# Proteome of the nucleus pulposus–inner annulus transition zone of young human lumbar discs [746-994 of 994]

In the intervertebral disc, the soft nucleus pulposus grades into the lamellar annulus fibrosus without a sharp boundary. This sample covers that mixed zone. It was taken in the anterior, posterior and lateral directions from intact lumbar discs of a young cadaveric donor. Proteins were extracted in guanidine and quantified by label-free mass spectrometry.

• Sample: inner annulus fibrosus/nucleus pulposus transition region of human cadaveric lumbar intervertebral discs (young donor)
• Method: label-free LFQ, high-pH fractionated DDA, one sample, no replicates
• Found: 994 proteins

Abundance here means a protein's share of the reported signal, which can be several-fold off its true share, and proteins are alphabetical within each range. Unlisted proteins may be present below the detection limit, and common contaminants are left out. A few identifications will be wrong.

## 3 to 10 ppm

| Gene | Accession |
| --- | --- |
| ABCE1 | P61221 |
| ACAA2 | P42765 |
| ADAMTSL2 | Q86TH1 |
| ADH1B/ADH1A | P00325 |
| AFM | P43652 |
| AHCY | P23526 |
| AKR1A1 | P14550 |
| AKR1C3 | P42330 |
| AKR7A2 | O43488 |
| ANGPTL1 | O95841 |
| ANXA7 | P20073 |
| AOC2 | O75106 |
| AOC3 | Q16853 |
| APOC2 | P02655 |
| APOC3 | P02656 |
| ARPC2 | O15144 |
| ATP1B1 | P05026 |
| ATP5F1D | P30049 |
| C2 | P06681 |
| CA2 | P00918 |
| CAMK2D | Q13557 |
| CAP1 | Q01518 |
| CAPNS1 | P04632 |
| CAPZA2 | P47755 |
| CAT | P04040 |
| CCL21 | O00585 |
| CCT2 | P78371 |
| CCT8 | P50990 |
| CD14 | P08571 |
| CD163 | Q86VB7 |
| CD5L | O43866 |
| CDC42 | P60953 |
| CFHR1 | Q03591 |
| CHD9/CHD8/CHD7 | Q3L8U1 |
| CLTC | Q00610 |
| CMBL | Q96DG6 |
| CNDP2 | Q96KP4 |
| CNPY2 | Q9Y2B0 |
| CPN1 | P15169 |
| CRIP2 | P52943 |
| CRYL1 | Q9Y2S2 |
| CSTB | P04080 |
| CTNNA1 | P35221 |
| CTSB | P07858 |
| CTSZ | Q9UBR2 |
| CYB5R1 | Q9UHQ9 |
| CYB5R3 | P00387 |
| DDOST | P39656 |
| DDX1 | Q92499 |
| DMD | P11532 |
| DNAJB11 | Q9UBS4 |
| DPP7 | Q9UHL4 |
| DPYSL3 | Q14195 |
| DSG2 | Q14126 |
| DYNC1H1 | Q14204 |
| EHD3 | Q9NZN3 |
| EIF4A1 | P60842 |
| EIF5A/EIF5AL1 | P63241 |
| ENDOD1 | O94919 |
| EPYC | Q99645 |
| FABP5 | Q01469 |
| FAM20C | Q8IXL6 |
| FAM3C | Q92520 |
| FASN | P49327 |
| FKBP10 | Q96AY3 |
| FLNB | O75369 |
| FLNC | Q14315 |
| FSCN1 | Q16658 |
| GALNT18 | Q6P9A2 |
| GARS1 | P41250 |
| GBE1 | Q04446 |
| GDF10 | P55107 |
| GDF5 | P43026 |
| GFPT1 | Q06210 |
| GLG1 | Q92896 |
| GLO1 | Q04760 |
| GLUD1/GLUD2 | P00367 |
| GNLY | P22749 |
| GNPTG | Q9UJJ9 |
| GNS | P15586 |
| GTF2I | P78347 |
| H6PD | O95479 |
| HLA-A | P04439 |
| HMGA1 | P17096 |
| HNRNPA0 | Q13151 |
| HNRNPA1/HNRNPA1L2 | P09651 |
| HNRNPA3 | P51991 |
| HNRNPC | P07910 |
| HNRNPH1 | P31943 |
| HNRNPM | P52272 |
| HNRNPR | O43390 |
| HP1BP3 | Q5SSJ5 |
| HPR | P00739 |
| HS6ST3 | Q8IZP7 |
| HYOU1 | Q9Y4L1 |
| ICAM1 | P05362 |
| IDH1 | O75874 |
| IGFALS | P35858 |
| IGHD | P0DOX3 |
| IGKV3-20 | P01619 |
| ILF3 | Q12906 |
| ITGA2 | P17301 |
| ITGA5 | P08648 |
| ITIH3 | Q06033 |
| KCTD12 | Q96CX2 |
| KIF5B | P33176 |
| KLHL41 | O60662 |
| LAMA2 | P24043 |
| LAMA4 | Q16363 |
| LAMB1 | P07942 |
| LAMC1 | P11047 |
| LBP | P18428 |
| LCAT | P04180 |
| LGALS3BP | Q08380 |
| LMCD1 | Q9NZU5 |
| LMNB1 | P20700 |
| LRG1 | P02750 |
| LRRC17 | Q8N6Y2 |
| LTA4H | P09960 |
| MAMDC2 | Q7Z304 |
| MAN2A1 | Q16706 |
| MEGF8 | Q7Z7M0 |
| MMP2 | P08253 |
| MOXD1 | Q6UVY6 |
| MPO | P05164 |
| MST1/MST1L | P26927 |
| MVP | Q14764 |
| MYBPC1 | Q00872 |
| MYH9 | P35579 |
| MYOC | Q99972 |
| MYOM2 | P54296 |
| NAPA | P54920 |
| NARS1 | O43776 |
| NDRG1 | Q92597 |
| NDUFS2 | O75306 |
| NEGR1 | Q7Z3B1 |
| NID1 | P14543 |
| NNMT | P40261 |
| NPEPPS | P55786 |
| NPNT | Q6UXI9 |
| OGDH | Q02218 |
| OPA1 | O60313 |
| OPTN | Q96CV9 |
| PABPC1/PABPC3 | P11940 |
| PAPSS1 | O43252 |
| PCMT1 | P22061 |
| PCYOX1 | Q9UHG3 |
| PDHB | P11177 |
| PFKM | P08237 |
| PGD | P52209 |
| PGM2 | Q96G03 |
| PHGDH | O43175 |
| PLS3 | P13797 |
| PMM2 | O15305 |
| PNP | P00491 |
| PPA2 | Q9H2U2 |
| PRKAR2A | P13861 |
| PRPF4 | O43172 |
| PSMB6 | P28072 |
| PSMD1 | Q99460 |
| PTGFRN | Q9P2B2 |
| PTPRS | Q13332 |
| RAB11B/RAB11A | Q15907 |
| RAB14 | P61106 |
| RAB1A/RAB1C | P62820 |
| RAB4A | P20338 |
| RAI14 | Q9P0K7 |
| RANBP1 | P43487 |
| RBBP4 | Q09028 |
| RNASE6 | Q93091 |
| RPL18 | Q07020 |
| RPL22 | P35268 |
| RPL31 | P62899 |
| RPL7 | P18124 |
| RPN2 | P04844 |
| RPS11 | P62280 |
| RPS13 | P62277 |
| RPS17 | P08708 |
| RPS18 | P62269 |
| RPS25 | P62851 |
| RPS26/RPS26P11 | P62854 |
| RPS4X | P62701 |
| RRBP1 | Q9P2E9 |
| RTCB | Q9Y3I0 |
| S100A9 | P06702 |
| SDCBP | O00560 |
| SELENBP1 | Q13228 |
| SERPINH1 | P50454 |
| SH3GL1 | Q99961 |
| SHBG | P04278 |
| SLC1A4 | P43007 |
| SLC25A4 | P12235 |
| SLC44A1 | Q8WWI5 |
| SND1 | Q7KZF4 |
| SNX3 | O60493 |
| SPON1 | Q9HCB6 |
| SPTAN1 | Q13813 |
| SPTB | P11277 |
| SPTBN1 | Q01082 |
| SSB | P05455 |
| STRAP | Q9Y3F4 |
| TLN1 | Q9Y490 |
| TMED10 | P49755 |
| TMED9 | Q9BVK6 |
| TNNI1 | P19237 |
| TNNT3 | P45378 |
| TOM1 | O60784 |
| TPD52L2 | O43399 |
| TPM4 | P67936 |
| TPP1 | O14773 |
| TSPAN6 | O43657 |
| TXNRD1 | Q16881 |
| VAT1 | Q99536 |
| VCP | P55072 |
| VPS13C | Q709C8 |
| WFIKKN2 | Q8TEU8 |
| WIF1 | Q9Y5W5 |
| ZG16 | O60844 |

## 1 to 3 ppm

| Gene | Protein id |
| --- | --- |
| ABCB6 | Q9NP58 |
| ACO2 | Q99798 |
| APOBEC2 | Q9Y235 |
| C4BPA | P04003 |
| CPB2 | Q96IY4 |
| CRISP3 | P54108 |
| GPLD1 | P80108 |
| HNRNPL | P14866 |
| IDH2 | P48735 |
| MYBPC2 | Q14324 |
| MYH11 | P35749 |
| MYL6B | P14649 |
| NEU1 | Q99519 |
| PDGFD | Q9GZP0 |
| PIN1 | Q13526 |
| PLIN4 | Q96Q06 |
| RDX | P35241 |
| REG1A/REG1B | P05451 |
| RPL11 | P62913 |
| SFRP5 | Q5T4F7 |
| STT3B | Q8TCJ2 |
| TMOD1 | P28289 |
| TUFM | P49411 |
| UQCRC1 | P31930 |

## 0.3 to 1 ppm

| Gene | Protein id |
| --- | --- |
| ALDH1A1 | P00352 |
| MANF | P55145 |
| MYOM1 | P52179 |
| PHPT1 | Q9NRX4 |
| SDHA | P31040 |

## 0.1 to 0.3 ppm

| Symbol | Accession |
| --- | --- |
| RPS2 | P15880 |

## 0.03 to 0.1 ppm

| Gene name | Accession |
| --- | --- |
| PGLYRP1 | O75594 |